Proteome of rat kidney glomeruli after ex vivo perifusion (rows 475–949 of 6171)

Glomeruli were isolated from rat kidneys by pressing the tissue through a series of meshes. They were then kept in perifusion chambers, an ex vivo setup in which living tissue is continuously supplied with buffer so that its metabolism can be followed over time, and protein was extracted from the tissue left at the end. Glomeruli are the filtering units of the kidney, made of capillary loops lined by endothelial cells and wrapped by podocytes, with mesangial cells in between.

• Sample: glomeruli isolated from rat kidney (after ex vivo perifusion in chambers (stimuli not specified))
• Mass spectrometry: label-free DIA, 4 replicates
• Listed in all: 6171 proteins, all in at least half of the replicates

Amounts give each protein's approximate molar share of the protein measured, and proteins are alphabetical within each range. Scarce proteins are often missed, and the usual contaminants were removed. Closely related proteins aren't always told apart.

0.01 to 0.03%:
• Aass
• Abat
• Abcd3
• Abhd14b
• AC093995.1
• Acad8
• Acadsb
• Acox1
• Acsl1
• Acss3
• Add1
• Adh1
• Agmat
• Agrn
• Agtrap
• Ahnak
• Akap2
• Akr1b10
• Akr7a3
• Aldh3a2
• Aldh8a1
• Alyref
• Anp32b
• Anpep
• Anxa11
• Anxa13
• Anxa7
• Ap2a2
• Ap2b1
• Ap2s1
• Apoa1
• Apoc1
• Apoe
• Apoo
• Arcn1
• Arf4
• Arhgap1
• Arhgdib
• Arl6ip5
• Arl8a
• Arl8b
• Arpc1a
• Asl
• Atox1
• Atp1b3
• Atp2a2
• Atp6v0a4
• Atp6v0d1
• Atp6v1b1
• Atp6v1b2
• Atp6v1c1
• Atp6v1d
• Atp6v1f
• Atp6v1g1
• Atp6v1h
• Banf1
• Bcap31
• C1qbp
• C4b
• C4bpb
• Ca1
• Ca5b
• Calu
• Cap1
• Capn2
• Capns1
• Capza1
• Car12
• Carhsp1
• Cav1
• Cavin1
• Cavin2
• Cct2
• Cct4
• Cct5
• Cct7
• Cct8
• Cd34
• Cd36
• Cd47
• Cd48
• Cd59
• Cdc42
• Cdh16
• Cdipt
• Chmp4b
• Ckb
• Clic1
• Clta
• Clu
• Clybl
• Cmpk1
• Cndp2
• Cnn2
• Cnpy2
• Cnpy3
• Col1a1
• Col1a2
• Col4a1
• Col4a3
• Col6a2
• Coq9
• Coro2b
• Cpne3
• Cpq
• Cpt1a
• Cr1l
• Creb1
• Csrp2
• Cstb
• Ctnna1
• Ctnnb1
• Ctnnd1
• Ctsd
• Cttn
• Cygb
• Cyp2c23
• Cyp4a12
• Dbi
• Dbt
• Dctn2
• Ddah1
• Ddx1
• Ddx39b
• Ddx3y
• Ddx5
• Decr2
• Dguok
• Dhtkd1
• Dio1
• Dmgdh
• Dnajb11
• Dnm2
• Dpysl3
• Dstn
• Dync1h1
• Dynll2
• Ech1
• Echdc2
• Eci2
• Eef1d
• Eef1g
• Ehd1
• Eif2s1
• Eif4a1
• Eif4a3
• Emc2
• Emilin1
• ENSRNOG00000069260
• Epb41l2
• Epb41l3
• Erlin2
• Erp29
• Erp44
• Evi5
• Exoc3l2
• Fabp3
• Fabp5
• Fam136a
• Fam210a
• Fam3c
• Fbl
• Fcn1
• Fdx1
• Fermt2
• Fis1
• Flnb
• Flot2
• Fmo1
• Fmo3
• Folr1
• Fundc2
• Gabarapl2
• Ganab
• Gcdh
• Gdi2
• Ggt5
• Ghitm
• Gldc
• Glipr2
• Gls
• Glyctk
• Gmfb
• Gna11
• Gnb1
• Golim4
• Got1
• Gpi
• Grhpr
• Grpel1
• Gsr
• Gsta4
• Gstk1
• Gsto1
• Gstt3
• Hdgf
• Hint1
• Hint2
• Hk1
• Hm13
• Hmga1
• Hmgcl
• Hnrnpab
• Hnrnpc
• Hnrnpd
• Hnrnph2
• Hnrnpl
• Hnrnpm
• Hpd
• Hprt1
• Hsd17b8
• Hsp90aa1
• Hspa12a
• Hspa12b
• Hspb1
• Hyou1
• Iah1
• ifitm3
• Igfbp7
• Iqgap1
• Iqgap2
• Itga1
• Itga3
• Itga6
• Itgb5
• Kctd12
• Khdrbs1
• Kirrel1
• Krt8
• Kyat1
• Lactb
• Lama4
• Lap3
• Ldhd
• Letm1
• Lgals1
• Lin7c
• Lman2
• Lonp1
• Lrpap1
• Lrpprc
• Ly6c
• Lyrm4
• M6pr
• Magoh
• Mal2
• Maoa
• Map2k1
• Map4
• Mccc1
• Mecp2
• Mesd
• Mgll
• Micos13
• Mlec
• Mme
• Mocs1
• Mrpl12
• Mtarc2
• Mtch2
• Mtfp1
• Mthfd1
• Mtx2
• Mvp
• Mxra7
• Myadm
• Napa
• Nat8
• Nat8b
• Nat8f1
• Ncl
• Ndufa8
• Ndufab1
• Ndufb1
• Ndufb11
• Ndufb4l4
• Ndufb5
• Ndufb6
• Ndufb7
• Ndufs2
• Ndufv2
• Nes
• Nfs1
• Nid1
• Nono
• Npc2
• Npnt
• Nsf
• Nsfl1c
• Nucb1
• Numb
• Opa1
• Pafah1b1
• Parva
• Pawr
• Pcbp2
• Pcca
• Pccb
• Pdcd6
• Pdcd6ip
• Pdhx
• Pdia4
• Pdzk1ip1
• Pecam1
• Pgm2
• Pgrmc2
• Plec
• Plgrkt
• Plpp3
• Pm20d1
• Por
• Ppa2
• Ppp1ca
• Ppp1cb
• Ppp2r1a
• Ppt1
• Prdx2
• Prelp
• Prodh2
• Psma1
• Psma2
• Psma3
• Psma4
• Psma5
• Psma7
• Psmb1
• Psmb9
• Psmd4
• Psme2
• Ptbp1
• Pter
• Pura
• Purb
• Qdpr
• Rab14
• Rab2a
• Rab8a
• Rack1
• Rad23b
• Ranbp1l1
• Rbmxrtl
• Rcn1
• Rmdn1
• Romo1
• Rpl24
• Rpl32
• Rpl4
• Rpl4-ps1
• Rpl5
• Rplp0
• Rpn2
• Rps11
• Rps21
• Rps24
• Rps27l
• Rps28
• RT1-CE1
• Rtcb
• Rtn3
• Rtn4
• S100a11
• Sacm1l
• Samm50
• Sardh
• Sbspon
• Sccpdh
• Sco1
• Scp2
• Sdhd
• Sec22b
• Sec61a1
• Selenbp1
• Septin2
• Septin7
• Septin9
• Serpinb6a
• Serpinb9
• Serpinh1
• Set
• Slc13a3
• Slc22a1
• Slc22a2
• Slc22a6
• Slc22a8
• Slc25a1
• Slc25a15
• Slc25a24
• Slc27a2
• Slc37a4
• Slc44a2
• Slc4a1
• Slc5a2
• Slc6a19
• Smarca2
• Snap23
• Snrpd1
• Snrpd3
• Sntb2
• Snx3
• Sord
• Sparc
• Spcs3
• Srsf2
• Srsf3
• Srsf5
• Srsf7
• Ssbp1
• St13
• Stip1
• Stoml2
• Sumo3
• Suox
• Susd2
• Synj2bp
• Synpo
• Sypl1
• Tardbp
• Tf
• Tgfbi
• Timm10
• Timm13
• Timm44
• Tjp1
• Tmed4
• Tmed9
• Tmem109
• Tmem126a
• Tmem30a
• Tmem43
• Tmod3
• Tmpo
• Tmt1b
• Tns1
• Tns2
• Tomm5
• Tpm1
• Tra2b
• Trap1
• Trappc13
• Tspan8
• Tubb5
• Txndc12
• Ube2n
• Ube2v2
• Ugt1a1
• Vamp8
• Vasp
• Vat1
• Vcp
• Vdac3
• Vtn
• Wdr1
• Xpnpep2
• Ywhab

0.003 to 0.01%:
• Aprt
• Cand1
• Capn1
• Ctsa
• Ddost
• Dpp7
• Dynlrb1
• Eif3e
• Esyt1
• Fgl2
• Hopx
• Lactb2
• Lsm6
• Pck2
• Pepd
• Picalm
• Rab8b
• Ralb
• Snx2
• Tapbp
• Tecr